## SLC7A14 (Solute carrier family 7 member 14), Homo sapiens

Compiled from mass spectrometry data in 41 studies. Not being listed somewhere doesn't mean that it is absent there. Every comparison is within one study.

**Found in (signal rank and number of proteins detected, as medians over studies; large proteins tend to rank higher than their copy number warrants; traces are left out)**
iPSC-derived cortical neurons — #1100 of 4600 (1 study)
temporal cortex — #1300 of 4800 (2 studies, 890 to 1600)
pheochromocytoma cells — #1500 of 3600 (1 study)
COR-L24 cells — #2300 of 8500 (1 study)
CA1 region of hippocampus — #2200 of 5300 (1 study)
prefrontal cortex — #2800 of 8500 (1 study)
hippocampal graft (Homo sapiens with Mus musculus) — #2700 of 7600 (1 study)
cerebral cortex — #2300 of 5500 (4 studies, 1400 to 3400)
middle temporal gyrus — #1800 of 3200 (1 study)
meninges — #1600 of 2400 (1 study)
premotor cortex — #2100 of 3700 (1 study)
dentate gyrus — #2400 of 4900 (1 study)
NCI-H660 cells — #3300 of 9500 (1 study)
substantia nigra — #2500 of 5000 (2 studies, 2000 to 3000)
entorhinal cortex — #2500 of 4800 (1 study)
Merkel cell carcinoma xenograft tumor (Homo sapiens with Mus musculus) — #3800 of 11000 (1 study)
hippocampus — #2400 of 4200 (3 studies, 1900 to 2700)
brain — #2600 of 4900 (2 studies, 2400 to 2900)
sensorimotor cortex — #2200 of 3200 (1 study)
frontal cortex — #2500 of 4100 (3 studies, 2200 to 3700)
cerebellum — #2400 of 3700 (3 studies, 1400 to 2500)
white matter — #3300 of 6900 (1 study)
perirhinal cortex — #3000 of 4900 (1 study)
NB1 cells — #4400 of 8300 (2 studies, 3200 to 5600)
SK-N-BE(2) cells — #4500 of 7600 (1 study)
IMR-90 cells — #4700 of 7500 (1 study)
BE(2)-C cells — #4900 of 7400 (1 study)

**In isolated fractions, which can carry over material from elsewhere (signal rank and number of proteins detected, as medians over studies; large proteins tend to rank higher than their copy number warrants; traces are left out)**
neuroblastoma xenograft, plasma membrane — #820 of 4400 (1 study)
NBL-S cells, plasma membrane — #1000 of 4800 (1 study)
SK-N-BE(2)-C cells, plasma membrane — #1100 of 4900 (1 study)

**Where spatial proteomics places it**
cytoplasm (UniProt gives lysosome) — MRC-5 cells

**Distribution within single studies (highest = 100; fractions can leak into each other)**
COR-L24 cells 100, TT cells 4

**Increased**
10-week cortical organoids differentiated from human induced pluripotent stem cells vs human induced pluripotent stem cells (UCLiOO017-A-1 line) | cortical organoids (IDMA medium) vs undifferentiated iPSCs | quantified only in IDMA organoid (n=3)
10-week cortical organoids differentiated from human induced pluripotent stem cells vs human induced pluripotent stem cells (UCLiOO017-A-1 line) | cortical organoids (BrainPhys medium) vs undifferentiated iPSCs | quantified only in BrainPhys organoid (n=3)
normal human dermal fibroblasts cultured in vitro | conversion into adipocyte-like cells vs non-converted fibroblasts | 3.4x (n=6)
proliferative early-passage human IMR90 lung fibroblasts | serum starvation (0.01% FBS, 1 day) vs complete medium | 2.2x (n=3)
human hiPSC-derived Ngn2-induced neurons vs human hiPSCs | Ngn2-induced neurons (18 days) vs hiPSCs | 9.9x (n=2)
human iPSC-derived cells carrying doxycycline-inducible NGN2, cultured feeder-free | day 14 of neuronal induction vs undifferentiated iPSCs | quantified only in Day 14 neurons (n=3)

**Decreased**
NP-40-insoluble fraction of human IMR90 lung fibroblasts | replicative senescent vs proliferative | quantified only in Proliferative (n=4)
NP-40-insoluble fraction of human IMR90 lung fibroblasts | replicative senescent vs proliferative, both ATP-supplemented | 3.7x (n=4)
NP-40-soluble fraction of human IMR90 lung fibroblasts | replicative senescent vs proliferative | 2.7x (n=4)
NP-40-soluble fraction of human IMR90 lung fibroblasts | replicative senescent vs proliferative, both ATP-supplemented | 2.4x (n=4)
total lysate of human IMR90 lung fibroblasts | replicative senescent vs proliferative | 2.4x (n=4)
proliferative early-passage human IMR90 lung fibroblasts | Inflachromene (5 days) vs untreated | quantified only in untreated (n=3)
proliferative early-passage human IMR90 lung fibroblasts | DMAG-17 (3 days) vs untreated | 1.8x (n=3)
human IMR90 lung fibroblasts | replicative senescent vs proliferative cells | 1.6x (n=4)
human IMR90 lung fibroblasts | replicative senescence vs proliferative cells | 2.8x (n=4)
human IMR90 lung fibroblasts | replicative senescence vs proliferative | 2.2x (n=4)
human IMR90 lung fibroblasts | replicative senescence vs proliferative, both treated with 8 uM Bortezomib for 4 h | 2.4x (n=4)
human induced pluripotent stem cells 201B7 vs human dermal fibroblasts HDF1388 in culture | iPSC 201B7 vs parental dermal fibroblasts | quantified only in Fibroblasts (n=3)

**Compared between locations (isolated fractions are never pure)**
extracellular vesicles isolated by density gradient from postmortem brain tissue of individuals with Alzheimer's disease | density fraction 7 (mitochondria-enriched EVs) vs fraction 4 (endo-lysosomal-enriched EVs) | 1.9x lower (n=8)
extracellular vesicles isolated by density gradient from postmortem brain tissue of individuals with Alzheimer's disease | density fraction 8 vs fraction 1 | 1.8x lower (n=5)

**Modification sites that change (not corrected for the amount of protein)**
S488 phosphorylation (Q8TBB6): human cardiac myocytes (HCM) in culture | 10% serum (10 min) vs untreated | 2.2x higher (n=4)